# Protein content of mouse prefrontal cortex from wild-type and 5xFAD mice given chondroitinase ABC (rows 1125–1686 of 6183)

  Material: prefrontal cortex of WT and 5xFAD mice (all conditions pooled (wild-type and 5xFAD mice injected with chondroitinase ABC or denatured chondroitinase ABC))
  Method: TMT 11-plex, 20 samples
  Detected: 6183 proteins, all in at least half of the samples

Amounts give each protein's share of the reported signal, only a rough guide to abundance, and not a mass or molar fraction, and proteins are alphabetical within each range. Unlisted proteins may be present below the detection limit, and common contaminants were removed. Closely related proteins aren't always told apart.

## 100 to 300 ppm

| gene | protein name |
| --- | --- |
| Abcb7 | Iron-sulfur clusters transporter ABCB7, mitochondrial |
| Abcd3 | Uncharacterized protein |
| Abhd16a | Phosphatidylserine lipase ABHD16A |
| Abi1 | Abl interactor 1 |
| Acad8 | Isobutyryl-CoA dehydrogenase, mitochondrial |
| Acadl | Long-chain specific acyl-CoA dehydrogenase, mitochondrial |
| Acadm | Medium-chain specific acyl-CoA dehydrogenase, mitochondrial |
| Acadsb | Short/branched chain-specific acyl-CoA dehydrogenase, mitochondrial |
| Acan | Aggrecan core protein |
| Acap2 | Arf-GAP with coiled-coil, ANK repeat and PH domain-containing protein 2 |
| Acot11 | Acyl-coenzyme A thioesterase 11 |
| Acsf3 | Malonate--CoA ligase ACSF3, mitochondrial |
| Acsl3 | Fatty acid CoA ligase Acsl3 |
| Actr1a | Alpha-centractin |
| Adam23 | Disintegrin and metalloproteinase domain-containing protein 23 |
| Add3 | Aldolase_II domain-containing protein |
| Adprh | Uncharacterized protein |
| Adsl | Adenylosuccinate lyase |
| Agrn | Agrin |
| Aip | AH receptor-interacting protein |
| Ak4 | Adenylate kinase 4, mitochondrial |
| Akap12 | A-kinase anchor protein 12 |
| Akr7a2 | Aflatoxin B1 aldehyde reductase member 2 |
| Aldh18a1 | Delta-1-pyrroline-5-carboxylate synthase |
| Ank1 | Ankyrin-1 |
| Ankfy1 | Rabankyrin-5 |
| Anp32a | Acidic leucine-rich nuclear phosphoprotein 32 family member A |
| Anpep | Aminopeptidase N |
| Anxa11 | Annexin A11 |
| Anxa2 | Annexin |
| Anxa3 | Annexin A3 |
| Ap3m2 | AP-3 complex subunit mu-2 |
| Apmap | Adipocyte plasma membrane-associated protein |
| Apoe | Uncharacterized protein |
| Arf5 | ADP-ribosylation factor 5 |
| Arfgef1 | Brefeldin A-inhibited guanine nucleotide-exchange protein 1 |
| Arfgef2 | Brefeldin A-inhibited guanine nucleotide-exchange protein 2 |
| Arhgap21 | Rho GTPase-activating protein 21 |
| Arhgap23 | Rho GTPase-activating protein 23 |
| Arhgap26 | Rho GTPase-activating protein 26 |
| Arhgap5 | Rho GTPase activating protein 5 |
| Arhgef12 | Rho guanine nucleotide exchange factor 12 |
| Arl6ip5 | PRA1 family protein 3 |
| Armc1 | Armadillo repeat-containing protein 1 |
| Armc8 | Armadillo repeat-containing protein 8 |
| Arrb1 | Beta-arrestin-1 |
| Asap2 | Uncharacterized protein |
| Asl | Argininosuccinate lyase |
| Asns | Asparagine synthetase [glutamine-hydrolyzing] |
| Atg2b | Autophagy-related protein 2 homolog B |
| Atg7 | Ubiquitin-like modifier-activating enzyme ATG7 |
| Atp2b3 | Calcium-transporting ATPase |
| Atp9a | Phospholipid-transporting ATPase |
| Avl9 | Late secretory pathway protein AVL9 homolog |
| Bcas1 | Breast carcinoma-amplified sequence 1 homolog |
| Bcs1l | Mitochondrial chaperone BCS1 |
| Begain | Brain-enriched guanylate kinase-associated protein |
| Bltp3b | Bridge-like lipid transfer protein family member 3B |
| Blvra | Biliverdin reductase A |
| Brinp1 | BMP/retinoic acid-inducible neural-specific protein 1 |
| C2cd5 | C2 domain-containing protein 5 |
| Cacna1a | Voltage-dependent P/Q-type calcium channel subunit alpha |
| Cacna1b | Voltage-dependent N-type calcium channel subunit alpha |
| Cacna1e | Voltage-dependent R-type calcium channel subunit alpha |
| Cadm3 | Cell adhesion molecule 3 |
| Calb2 | Calretinin |
| Calcoco1 | Calcium-binding and coiled-coil domain-containing protein 1 |
| Camk1 | Protein kinase domain-containing protein |
| Camk1d | Calcium/calmodulin-dependent protein kinase type 1D |
| Camk2d | Calcium/calmodulin-dependent protein kinase |
| Camkk2 | Calcium/calmodulin-dependent protein kinase kinase 2 |
| Camsap1 | Calmodulin-regulated spectrin-associated protein 1 |
| Camsap3 | Calmodulin-regulated spectrin-associated protein 3 |
| Capn1 | Calcium-activated neutral proteinase 1 |
| Caprin1 | Caprin-1_dimer domain-containing protein |
| Ccdc88a | Girdin |
| Cd200 | OX-2 membrane glycoprotein |
| Cd82 | Tetraspanin |
| Cdc42bpa | Non-specific serine/threonine protein kinase |
| Cdh13 | Cadherin-13 |
| Cdh2 | Cadherin-2 |
| Cep170 | Centrosomal protein of 170 kDa |
| Cfl2 | ADF-H domain-containing protein |
| Chmp4b | Charged multivesicular body protein 4b |
| Chordc1 | Cysteine and histidine-rich domain-containing protein 1 |
| Clint1 | Clathrin interactor 1 |
| Clip1 | CAP-Gly domain-containing linker protein 1 |
| Clstn1 | Calsyntenin-1 |
| Cluh | Clustered mitochondria protein homolog |
| Cmpk2 | UMP-CMP kinase 2, mitochondrial |
| Cnn3 | Calponin-3 |
| Col4a2 | Collagen, type IV, alpha 2 |
| Col6a3 | Collagen, type VI, alpha 3 |
| Copg2 | Coatomer subunit gamma-2 |
| Cops4 | COP9 signalosome complex subunit 4 |
| Coro1c | Coronin |
| Coro2a | Coronin |
| Coro7 | Coronin-7 |
| Cotl1 | Cotl1 protein |
| Cox6c | Cytochrome c oxidase subunit 6C |
| Cox7a2 | Cytochrome c oxidase subunit 7A2, mitochondrial |
| Cplx1 | Complexin-1 |
| Cplx2 | Complexin-2 |
| Cpne4 | Copine-4 |
| Crat | Carnitine O-acetyltransferase |
| Creld1 | Protein disulfide isomerase Creld1 |
| Crip2 | Cysteine-rich protein 2 |
| Crk | V-crk sarcoma virus CT10 oncogene homolog (Avian) |
| Crocc | Rootletin |
| Cryl1 | L-gulonate 3-dehydrogenase |
| Cryz | Quinone oxidoreductase |
| Csnk2a2 | Protein kinase domain-containing protein |
| Cspg5 | Chondroitin sulfate proteoglycan 5 |
| Ctbp1 | C-terminal-binding protein 1 |
| Ctnna1 | Catenin (Cadherin associated protein), alpha 1 |
| Cyb5r1 | NADH-cytochrome b5 reductase 1 |
| Cyfip2 | Cytoplasmic FMR1-interacting protein 2 |
| Cyria | CYFIP-related Rac1 interactor A |
| Dagla | Dagla protein |
| Dbt | Lipoamide acyltransferase component of branched-chain alpha-keto acid dehydrogenase complex, mitochondrial |
| Dctn4 | Uncharacterized protein |
| Ddost | Dolichyl-diphosphooligosaccharide--protein glycosyltransferase 48 kDa subunit |
| Ddx39b | Spliceosome RNA helicase Ddx39b |
| Ddx42 | ATP-dependent RNA helicase DDX42 |
| Ddx46 | Probable ATP-dependent RNA helicase DDX46 |
| Dgkb | Diacylglycerol kinase beta |
| Dgke | Diacylglycerol kinase epsilon |
| Dgkh | Diacylglycerol kinase eta |
| Dhx30 | RNA helicase |
| Diaph2 | MDia3 isoform |
| Dip2a | Disco-interacting protein 2 homolog A |
| Diras1 | GTP-binding protein Di-Ras1 |
| Diras2 | GTP-binding protein Di-Ras2 |
| Dmd | Dystrophin |
| Dmxl1 | DmX-like protein 1 |
| Dnaja1 | DnaJ homolog subfamily A member 1 |
| Dnaja3 | Uncharacterized protein |
| Dnaja4 | DnaJ homolog subfamily A member 4 |
| Dnajc7 | J domain-containing protein |
| Dnpep | Aspartyl aminopeptidase |
| Dock9 | Dedicator of cytokinesis protein 9 |
| Dync1i2 | Cytoplasmic dynein intermediate chain 2 isoform 2.2 |
| Dync1li2 | Cytoplasmic dynein 1 light intermediate chain 2 |
| Edc4 | Enhancer of mRNA-decapping protein 4 |
| Ehd4 | EH-domain containing 4 |
| Eif3d | Eukaryotic translation initiation factor 3 subunit D |
| Eif3e | Eukaryotic translation initiation factor 3 subunit E |
| Eif3f | Eukaryotic translation initiation factor 3 subunit F |
| Eif3h | Eukaryotic translation initiation factor 3 subunit H |
| Eif3j | Eukaryotic translation initiation factor 3 30 kDa subunit |
| Eif3m | Eukaryotic translation initiation factor 3 subunit M |
| Eif4a1 | Eukaryotic initiation factor 4A-I |
| Eif4a2 | Eukaryotic initiation factor 4A-II |
| Eif5a | Eukaryotic translation initiation factor 5A-1 |
| Eif5b | Eukaryotic translation initiation factor 5B |
| Elavl1 | ELAV-like protein |
| Elmo2 | Engulfment and cell motility protein 2 |
| Eloc | Elongin-C |
| Elp1 | Elongator complex protein 1 |
| Emc1 | ER membrane protein complex subunit 1 |
| Eml2 | Echinoderm microtubule-associated protein-like 2 |
| Epdr1 | Mammalian ependymin-related protein 1 |
| Ephx1 | Epoxide hydrolase |
| Eps15 | Epidermal growth factor receptor substrate 15 |
| Eps8 | SH3 domain-containing protein |
| Ermn | Ermin |
| Evi5l | Ecotropic viral integration site 5-like |
| Exoc3 | Exocyst complex component 3 |
| Exoc6b | Exocyst complex component 6B |
| Faf2 | FAS-associated factor 2 |
| Fahd2a | Oxaloacetate tautomerase Fahd2a, mitochondrial |
| Fam81a | Protein FAM81A |
| Fbxo2 | Uncharacterized protein |
| Fgb | Fibrinogen beta chain |
| Fhl1 | Four and a half LIM domains protein 1 |
| Fhl2 | Uncharacterized protein |
| Fkbp1a | Peptidyl-prolyl cis-trans isomerase FKBP1A |
| Fmn2 | Formin-2 |
| Fmnl1 | Formin-like protein 1 |
| Fn3krp | Ketosamine-3-kinase |
| Gaa | Lysosomal alpha-glucosidase |
| Gabarapl2 | Gamma-aminobutyric acid receptor-associated protein-like 2 |
| Gabra1 | Gamma-aminobutyric acid receptor subunit alpha-1 |
| Gclc | Glutamate--cysteine ligase catalytic subunit |
| Gdap1l1 | Ganglioside-induced differentiation-associated protein 1-like 1 |
| Gdpd1 | Lysophospholipase D GDPD1 |
| Gfm1 | Elongation factor G, mitochondrial |
| Gga1 | ADP-ribosylation factor-binding protein GGA1 |
| Gldc | Glycine cleavage system P protein |
| Glrx3 | Glutaredoxin-3 |
| Gltp | GLTP domain-containing protein |
| Gm20390 | Nucleoside diphosphate kinase |
| Gm45713 | 60S ribosomal protein L13a |
| Gmds | GDP-mannose 4,6 dehydratase |
| Gna11 | Uncharacterized protein |
| Gng12 | Guanine nucleotide-binding protein subunit gamma |
| Golgb1 | Golgb1 protein |
| Gps1 | COP9 signalosome complex subunit 1 |
| Gpx4 | Phospholipid hydroperoxide glutathione peroxidase GPX4 |
| Grhpr | Glyoxylate reductase/hydroxypyruvate reductase |
| Grk2 | Beta-adrenergic receptor kinase 1 |
| Gsk3b | Glycogen synthase kinase-3 beta |
| Gsr | Glutathione reductase |
| Gsta4 | Glutathione S-transferase A4 |
| Gsto1 | Glutathione S-transferase omega-1 |
| Gucy1b1 | Guanylate cyclase soluble subunit beta-1 |
| Hacd3 | Very-long-chain (3R)-3-hydroxyacyl-CoA dehydratase 3 |
| Hadh | Hydroxyacyl-coenzyme A dehydrogenase, mitochondrial |
| Hagh | Hydroxyacylglutathione hydrolase, mitochondrial |
| Hapln1 | Hyaluronan and proteoglycan link protein 1 |
| HC | MAb 110 heavy chain |
| Hcfc1 | Host cell factor 1 |
| Hcn1 | Potassium/sodium hyperpolarization-activated cyclic nucleotide-gated channel 1 |
| Hdgf | Hepatoma-derived growth factor |
| Hdgfl3 | Hepatoma-derived growth factor-related protein 3 |
| Hdhd2 | Haloacid dehalogenase-like hydrolase domain-containing protein 2 |
| Hectd1 | E3 ubiquitin-protein ligase HECTD1 |
| Hepacam | Hepatocyte cell adhesion molecule |
| Herc4 | Probable E3 ubiquitin-protein ligase HERC4 |
| Hibadh | 3-hydroxyisobutyrate dehydrogenase, mitochondrial |
| Hip1 | Huntingtin-interacting protein 1 |
| Hnrnpa1 | Helix-destabilizing protein |
| Hnrnpdl | Heterogeneous nuclear ribonucleoprotein D-like |
| Hnrnph1 | Heterogeneous nuclear ribonucleoprotein H |
| Hnrnpll | Heterogeneous nuclear ribonucleoprotein L-like |
| Hp | Haptoglobin |
| Hprt1 | Hypoxanthine-guanine phosphoribosyltransferase |
| Hras | GTPase HRas |
| Hsd17b12 | Very-long-chain 3-oxoacyl-CoA reductase |
| Hsdl2 | Hydroxysteroid dehydrogenase-like protein 2 |
| Hycc2 | Hyccin 2 |
| Ide | Insulin-degrading enzyme |
| Inpp5a | Inositol polyphosphate-5-phosphatase A |
| Ipo4 | Importin-4 |
| Iqgap1 | Ras GTPase-activating-like protein IQGAP1 |
| Iqgap2 | Ras GTPase-activating-like protein IQGAP2 |
| Ist1 | IST1 homolog |
| Itm2c | Integral membrane protein 2C |
| Itsn2 | Intersectin-2 |
| Kcnq2 | Potassium voltage-gated channel subfamily KQT member 2 |
| Kctd12 | BTB/POZ domain-containing protein KCTD12 |
| Kctd16 | BTB/POZ domain-containing protein KCTD16 |
| Kif3a | Kinesin-like protein KIF3A |
| Kifap3 | Kinesin-associated protein 3 |
| Lama2 | Laminin subunit alpha-2 |
| Lama5 | Laminin subunit alpha-5 |
| Lcp1 | Uncharacterized protein |
| Lgals1 | Galectin-1 |
| Lgalsl | Galectin-related protein |
| Lingo1 | Leucine-rich repeat and immunoglobulin-like domain-containing nogo receptor-interacting protein 1 |
| Lmo7 | MKIAA0858 protein |
| Lrp1b | Low-density lipoprotein receptor-related protein 1B |
| Lrpap1 | Low density lipoprotein receptor-related protein associated protein 1 |
| Lrrc59 | Leucine-rich repeat-containing protein 59 |
| Lrrc8a | Volume-regulated anion channel subunit LRRC8A |
| Lypla2 | Acyl-protein thioesterase 2 |
| Magi1 | Magi1 protein |
| Manf | Mesencephalic astrocyte-derived neurotrophic factor |
| Map1s | Microtubule-associated protein 1S |
| Mapk8ip3 | C-Jun-amino-terminal kinase-interacting protein 3 |
| Mapre1 | APC-binding protein EB1 |
| Marcks | 80K protein |
| Mark1 | Serine/threonine-protein kinase MARK1 |
| Mark2 | Non-specific serine/threonine protein kinase |
| Mbp | Myelin basic protein |
| Mccc1 | Methylcrotonoyl-CoA carboxylase subunit alpha, mitochondrial |
| Mccc2 | Methylcrotonoyl-CoA carboxylase beta chain, mitochondrial |
| Mcts1 | Malignant T-cell-amplified sequence 1 |
| mKIAA0038 | Eukaryotic translation initiation factor 4H |
| Mlec | Malectin |
| Mmut | Methylmalonyl-CoA mutase, mitochondrial |
| Mpp1 | 55 kDa erythrocyte membrane protein |
| Mpp3 | MAGUK p55 subfamily member 3 |
| Mpst | 3-mercaptopyruvate sulfurtransferase |
| Mrps27 | Small ribosomal subunit protein mS27 |
| Mrtfb | Mkl2 protein |
| Mtch2 | Mitochondrial carrier homolog 2 |
| Mtmr1 | Phosphatidylinositol-3-phosphate phosphatase MTMR1 |
| Myh11 | MKIAA0866 protein |
| Myh14 | Myosin-14 |
| Myl6 | Myosin light polypeptide 6 |
| Myo1b | Unconventional myosin-Ib |
| Naa25 | N-alpha-acetyltransferase 25, NatB auxiliary subunit |
| Naca | Nascent polypeptide-associated complex subunit alpha, muscle-specific form |
| Nae1 | NEDD8-activating enzyme E1 regulatory subunit |
| Nars1 | Asparagine--tRNA ligase, cytoplasmic |
| Naxd | ATP-dependent (S)-NAD(P)H-hydrate dehydratase |
| Nck2 | Cytoplasmic protein NCK2 |
| Ncs1 | Neuronal calcium sensor 1 |
| Ndrg1 | N-myc downstream-regulated gene 1 protein |
| Ndufa2 | NADH dehydrogenase [ubiquinone] 1 alpha subcomplex subunit 2 |
| Ndufa3 | NADH dehydrogenase [ubiquinone] 1 alpha subcomplex subunit 3 |
| Ndufaf4 | NADH dehydrogenase [ubiquinone] 1 alpha subcomplex assembly factor 4 |
| Ndufb4 | NADH dehydrogenase [ubiquinone] 1 beta subcomplex subunit 4 |
| Ndufb5 | Complex I-SGDH |
| Ndufb6 | Complex I-B17 |
| Ndufb8 | NADH dehydrogenase [ubiquinone] 1 beta subcomplex subunit 8, mitochondrial |
| Ndufb9 | NADH dehydrogenase [ubiquinone] 1 beta subcomplex subunit 9 |
| Ndufc2 | NADH dehydrogenase [ubiquinone] 1 subunit C2 |
| Ndufs4 | NADH dehydrogenase [ubiquinone] iron-sulfur protein 4, mitochondrial |
| Ndufs6 | NADH dehydrogenase [ubiquinone] iron-sulfur protein 6, mitochondrial |
| Ndufs7 | NADH dehydrogenase [ubiquinone] iron-sulfur protein 7, mitochondrial |
| Ndufs8 | NADH dehydrogenase [ubiquinone] iron-sulfur protein 8, mitochondrial |
| Ndufv3 | Complex I-9kD |
| Necap1 | MFLJ00061 protein |
| Nedd4 | E3 ubiquitin-protein ligase NEDD4 |
| Nedd4l | E3 ubiquitin-protein ligase |
| Nherf1 | Na(+)/H(+) exchange regulatory cofactor NHE-RF1 |
| Nlgn3 | Neuroligin-3 |
| Nmt1 | Glycylpeptide N-tetradecanoyltransferase 1 |
| Nmt2 | Glycylpeptide N-tetradecanoyltransferase 2 |
| Nrn1 | Neuritin |
| Nrxn2 | Neurexin-2 |
| Nsfl1c | NSFL1 cofactor p47 |
| Nt5c | 5'(3')-deoxyribonucleotidase, cytosolic type |
| Nt5dc3 | 5'-nucleotidase domain-containing protein 3 |
| Nucb1 | Nucleobindin-1 |
| Nudcd3 | NudC-like protein |
| Nup205 | Nucleoporin 205 |
| Nup93 | Nuclear pore complex protein Nup93 |
| Nutf2 | Nuclear transport factor 2 |
| Ocrl | Inositol polyphosphate 5-phosphatase OCRL |
| Olfm1 | Noelin |
| Osbp | Oxysterol-binding protein 1 |
| Osbpl8 | Oxysterol-binding protein-related protein 8 |
| Oxr1 | Oxidation resistance protein 1 |
| Pabpc1 | Polyadenylate-binding protein 1 |
| Pacsin2 | Protein kinase C and casein kinase substrate in neurons protein 2 |
| Padi2 | Protein-arginine deiminase |
| Pals2 | Mpp6 protein |
| Papss1 | Bifunctional 3'-phosphoadenosine 5'-phosphosulfate synthase 1 |
| Pcbp2 | Poly(rC)-binding protein 2 |
| Pcdh9 | Protocadherin 9 |
| Pck2 | Phosphoenolpyruvate carboxykinase (GTP) |
| Pcmt1 | Protein-L-isoaspartate O-methyltransferase |
| Pcyt2 | CTP:phosphoethanolamine cytidylyltransferase |
| Pde1b | Dual specificity calcium/calmodulin-dependent 3',5'-cyclic nucleotide phosphodiesterase 1B |
| Pdk1 | [Pyruvate dehydrogenase (acetyl-transferring)] kinase isozyme 1, mitochondrial |
| Pdpr | Pyruvate dehydrogenase phosphatase regulatory subunit, mitochondrial |
| Pdxp | Chronophin |
| Pef1 | Peflin |
| Pfdn5 | Prefoldin subunit 5 |
| Pfdn6 | Prefoldin subunit 6 |
| Pgm3 | Phosphoacetylglucosamine mutase |
| Phactr1 | Phosphatase and actin regulator 1 |
| Phf24 | PHD finger protein 24 |
| Picalm | MKIAA4114 protein |
| Pik3c3 | Phosphatidylinositol 3-kinase catalytic subunit type 3 |
| Pik3r4 | Phosphoinositide 3-kinase regulatory subunit 4 |
| Pip4k2a | Phosphatidylinositol 5-phosphate 4-kinase type-2 alpha |
| Pip4k2b | Phosphatidylinositol 5-phosphate 4-kinase type-2 beta |
| Pip4k2c | Phosphatidylinositol 5-phosphate 4-kinase type-2 gamma |
| Pitpnc1 | Cytoplasmic phosphatidylinositol transfer protein 1 |
| Plcb4 | 1-phosphatidylinositol 4,5-bisphosphate phosphodiesterase |
| Plch2 | Phosphoinositide phospholipase C |
| Plpbp | Pyridoxal phosphate homeostasis protein |
| Plppr4 | Phospholipid phosphatase-related protein type 4 |
| Plxnb1 | Plexin-B1 |
| Plxnc1 | Plexin-C1 |
| Plxnd1 | Plexin-D1 |
| Ppfia2 | Liprin-alpha-2 |
| Ppm1e | Protein phosphatase 1E (PP2C domain containing) |
| Ppp1r12a | Protein phosphatase 1 regulatory subunit 12A |
| Ppp2r5a | Serine/threonine-protein phosphatase 2A 56 kDa regulatory subunit alpha isoform |
| Ppp6r3 | Serine/threonine-protein phosphatase 6 regulatory subunit 3 |
| Prickle2 | Prickle-like protein 2 |
| Prkar1a | Uncharacterized protein |
| Prkar1b | cAMP-dependent protein kinase type I-beta regulatory subunit |
| Prmt5 | Protein arginine N-methyltransferase 5 |
| Prmt8 | Protein arginine N-methyltransferase 8 |
| Prpf19 | Pre-mRNA-processing factor 19 |
| Prrc2c | Protein PRRC2C |
| Prrt3 | Proline-rich transmembrane protein 3 |
| Prune1 | Exopolyphosphatase PRUNE1 |
| Prxl2a | Peroxiredoxin-like 2A |
| Psma3 | Proteasome subunit alpha type |
| Psma7 | Proteasome subunit alpha type |
| Psmb5 | Proteasome subunit beta type-5 |
| Psmc4 | 26S proteasome AAA-ATPase subunit RPT3 |
| Psmd14 | 26S proteasome regulatory subunit RPN11 |
| Psmd4 | 26S proteasome non-ATPase regulatory subunit 4 |
| Psmd9 | 26S proteasome non-ATPase regulatory subunit 9 |
| Ptges2 | Prostaglandin E synthase 2 |
| Ptges3 | Prostaglandin E synthase 3 |
| Ptgr3 | Prostaglandin reductase-3 |
| Ptpn9 | Tyrosine-protein phosphatase non-receptor type 9 |
| Ptpra | Receptor-type tyrosine-protein phosphatase alpha |
| Puf60 | Poly(U)-binding-splicing factor PUF60 |
| Purb | Transcriptional regulator protein Pur-beta |
| Q80X54 | Snx4 protein |
| Q91V76 | Ester hydrolase C11orf54 homolog |
| Qars1 | Glutamine--tRNA ligase |
| Rab11fip5 | MKIAA0857 protein |
| Rab3gap1 | Rab3 GTPase-activating protein catalytic subunit |
| Rab6b | Ras-related protein Rab-6B |
| Rabgap1 | Rab GTPase-activating protein 1 |
| Rabgef1 | Rab5 GDP/GTP exchange factor |
| Rabl6 | Rab-like protein 6 |
| Rac1 | Uncharacterized protein |
| Rad23b | UV excision repair protein RAD23 homolog B |
| Rala | Small monomeric GTPase |
| Ralgapb | Ral GTPase-activating protein subunit beta |
| Ran | GTP-binding nuclear protein Ran |
| Rap2a | Ras-related protein Rap-2a |
| Rasa3 | Ras GTPase-activating protein 3 |
| Rasgrf1 | Ras-specific guanine nucleotide-releasing factor 1 |
| Rcc2 | Protein RCC2 |
| Rdh14 | Retinol dehydrogenase 14 |
| Rheb | GTP-binding protein Rheb |
| Rhoa | Transforming protein RhoA |
| Rida | 2-iminobutanoate/2-iminopropanoate deaminase |
| Rnf214 | RING finger protein 214 |
| Rnmt | mRNA cap guanine-N(7) methyltransferase |
| Ro60 | TROVE domain family, member 2 |
| Rogdi | Protein rogdi homolog |
| Rpl11 | 60S ribosomal protein L11 |
| Rpl12 | 60S ribosomal protein L12 |
| Rpl17 | 60S ribosomal protein L17 |
| Rpl19 | Ribosomal protein L19 |
| Rpl24 | TRASH domain-containing protein |
| Rpl28 | 60S ribosomal protein L28 |
| Rpl30 | Large ribosomal subunit protein eL30 |
| Rpl34 | Large ribosomal subunit protein eL34 |
| Rpl6 | 60S ribosomal protein L6 |
| Rplp2 | Large ribosomal subunit protein P2 |
| Rps11 | 40S ribosomal protein S11 |
| Rps12 | 40S ribosomal protein S12 |
| Rps13 | 40S ribosomal protein S13 |
| Rps15 | Small ribosomal subunit protein uS19 |
| Rps15a | 40S ribosomal protein S15a |
| Rps17 | 40S ribosomal protein S17 |
| Rps19 | 40S ribosomal protein S19 |
| Rps24 | 40S ribosomal protein S24 |
| Rps5 | Small ribosomal subunit protein uS7 |
| Rps8 | Small ribosomal subunit protein eS8 |
| Rps9 | Small ribosomal subunit protein uS4 |
| Rptor | 4932417H02Rik protein |
| Ruvbl1 | RuvB-like helicase |
| Sccpdh | Saccharopine dehydrogenase-like oxidoreductase |
| Scfd1 | Sec1 family domain-containing protein 1 |
| Scg2 | Secretogranin-2 |
| Scg3 | Secretogranin-3 |
| Scp2 | Sterol carrier protein 2 |
| Sec14l2 | SEC14-like protein 2 |
| Sec23a | Protein transport protein SEC23 |
| Sec23ip | Sec23 interacting protein |
| Sec24b | Sec24b protein |
| Selenbp1 | Methanethiol oxidase |
| Septin4 | Septin-4 |
| Serpina3k | Serine protease inhibitor A3K |
| Sf1 | Splicing factor 1 |
| Sf3a1 | Splicing factor 3A subunit 1 |
| Sf3b2 | Splicing factor 3B subunit 2 |
| Sfxn5 | Sideroflexin-5 |
| Sh3bgrl | SH3 domain-binding glutamic acid-rich-like protein |
| Sh3gl3 | Endophilin-A3 |
| Shisa7 | Protein shisa-7 |
| Shroom2 | Protein Shroom2 |
| Slc17a7 | Vesicular glutamate transporter 1 |
| Slc25a46 | Mitochondrial outer membrane protein SLC25A46 |
| Slc2a3 | MFS domain-containing protein |
| Slc30a3 | Slc30a3 protein |
| Slc32a1 | Vasicular inhibitory amino acid transporter 10D |
| Smarcc2 | SWI/SNF complex subunit SMARCC2 |
| Sms | Spermine synthase |
| Snrpd2 | Small nuclear ribonucleoprotein Sm D2 |
| Snta1 | Alpha-1-syntrophin |
| Snx2 | Sorting nexin-2 |
| Snx6 | Sorting nexin-6 |
| Sord | Sorbitol dehydrogenase |
| Specc1 | Cytospin-B |
| Sphkap | A-kinase anchor protein SPHKAP |
| Sri | Sorcin |
| Srp54c | Signal recognition particle 54 kDa protein |
| Srp68 | Signal recognition particle subunit SRP68 |
| Srp72 | Signal recognition particle subunit SRP72 |
| Srr | Serine racemase |
| Stat1 | Signal transducer and activator of transcription |
| Stmn1 | Stathmin |
| Strn3 | Striatin-3 |
| Stx7 | Syntaxin-7 |
| Suclg2 | Succinate--CoA ligase [GDP-forming] subunit beta, mitochondrial |
| Sult4a1 | Sulfotransferase 4A1 |
| Supt5h | Transcription elongation factor SPT5 |
| Syn3 | Synapsin III |
| Synpr | Synaptoporin |
| Synrg | Synergin gamma |
| Syt12 | Synaptotagmin XII |
| Syt2 | Synaptotagmin |
| Tagln | Transgelin |
| Tagln2 | Transgelin-2 |
| Tars | Threonyl-tRNA synthetase |
| Tars1 | Threonine--tRNA ligase 1, cytoplasmic |
| Tbc1d10b | TBC1 domain family member 10B |
| Tbcd | Tubulin-specific chaperone D |
| Tbce | Tubulin-specific chaperone E |
| Tcerg1 | Transcription elongation regulator 1 |
| Tcof1 | Tcof1 protein |
| Tecr | Very-long-chain enoyl-CoA reductase |
| Tenm4 | Teneurin-4 |
| Tfg | TFG protein |
| Tgm2 | Protein-glutamine gamma-glutamyltransferase 2 |
| Them4 | Acyl-coenzyme A thioesterase THEM4 |
| Thnsl1 | Threonine synthase-like 1 |
| Thumpd1 | THUMP domain-containing protein 1 |
| Timm44 | Mitochondrial import inner membrane translocase subunit TIM44 |
| Tjp2 | Tight junction protein ZO-2 |
| Tmed10 | Transmembrane emp24 domain-containing protein 10 |
| Tmem65 | Transmembrane protein 65 |
| Tmod1 | Tropomodulin-1 |
| Tmx3 | Protein disulfide-isomerase TMX3 |
| Tnpo2 | Transportin-2 |
| Tnpo3 | Transportin-3 |
| Tollip | Toll-interacting protein |
| Tomm34 | Mitochondrial import receptor subunit TOM34 |
| Tomm40 | Mitochondrial import receptor subunit TOM40 homolog |
| Trappc10 | Trafficking protein particle complex subunit 10 |
| Trappc8 | Trafficking protein particle complex 8 |
| Trappc9 | Trafficking protein particle complex subunit 9 |
| Trim32 | E3 ubiquitin-protein ligase TRIM32 |
| Trim46 | Tripartite motif-containing protein 46 |
| Tsc1 | Hamartin |
| Tsfm | Elongation factor Ts, mitochondrial |
| Tsnax | Translin-associated protein X |
| Tst | Thiosulfate sulfurtransferase |
| Tubb2a | Tubulin beta-2A chain |
| Twf1 | Twinfilin-1 |
| Twf2 | Twinfilin-2 |
| Txn | Thioredoxin |
| Txnl1 | Thioredoxin-like protein 1 |
| U2af2 | Splicing factor U2AF 65 kDa subunit |
| Uap1l1 | UDP-N-acetylhexosamine pyrophosphorylase-like protein 1 |
| Uba6 | Ubiquitin-like modifier-activating enzyme 6 |
| Ubap2l | Ubiquitin-associated protein 2-like |
| Ube2i | SUMO-conjugating enzyme UBC9 |
| Ube2m | NEDD8-conjugating enzyme Ubc12 |
| Ube3c | Ubiquitin-protein ligase E3C |
| Ubqln2 | Ubiquilin-2 |
| Ubxn6 | UBX domain-containing protein 6 |
| Uqcrq | Cytochrome b-c1 complex subunit 8 |
| Utrn | Utrophin |
| Vac14 | Protein VAC14 homolog |
| Vbp1 | Prefoldin subunit 3 |
| Vgf | Neurosecretory protein VGF |
| Vps13d | Vacuolar protein sorting 13D |
| Vps18 | Vacuolar protein sorting-associated protein 18 homolog |
| Vps26a | Vacuolar protein sorting-associated protein 26A |
| Vps35l | VPS35 endosomal protein-sorting factor-like |
| Vps8 | Vacuolar protein sorting-associated protein 8 homolog |
| Vta1 | Vacuolar protein sorting-associated protein VTA1 homolog |
| Vwa5a | von Willebrand factor A domain-containing protein 5A |
| Washc5 | WASH complex subunit 5 |
| Wasl | Actin nucleation-promoting factor WASL |
| Wdr11 | WD repeat-containing protein 11 |
| Wipf3 | WAS/WASL-interacting protein family member 3 |
| Xpnpep1 | Xaa-Pro aminopeptidase 1 |
| Xpo5 | Exportin 5 |
| Ykt6 | Synaptobrevin homolog YKT6 |
| Ylpm1 | YLP motif-containing protein 1 |
| Zc2hc1a | Zinc finger C2HC domain-containing protein 1A |
| Zfr | Zinc finger RNA binding protein |
| Zzef1 | Zinc finger ZZ-type and EF-hand domain-containing protein 1 |